## su(Hw) (Zinc finger protein su(Hw)) in Drosophila melanogaster

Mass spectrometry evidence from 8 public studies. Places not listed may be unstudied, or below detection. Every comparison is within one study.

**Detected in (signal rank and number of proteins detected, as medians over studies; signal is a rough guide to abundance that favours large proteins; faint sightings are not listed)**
- larva  #1200 of 5000 (1 study)
- prepupa  #1600 of 6900 (1 study)
- S2R+ cells  #2100 of 4200 (1 study)

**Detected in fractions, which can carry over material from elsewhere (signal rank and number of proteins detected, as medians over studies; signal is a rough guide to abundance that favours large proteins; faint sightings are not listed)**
- embryo, nuclear matrix  #370 of 1300 (1 study)
- Kc167 cells, nucleus  #760 of 3600 (1 study)
- embryo, nucleus  #790 of 3600 (1 study)

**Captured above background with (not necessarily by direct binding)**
- double-stranded ISD vs single-stranded ISD DNA [nucleic acid affinity pull-downs from lysates of Drosophila melanogaster S2 cells]: 3.8× (n=3)
- hangover-GFP anti-GFP IP vs untagged control anti-GFP IP [nuclear extracts of Drosophila S2 cells]: 4× (n=3)

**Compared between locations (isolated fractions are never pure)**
- jump muscle vs flight muscle [Drosophila melanogaster]: 5.6× higher (n=2)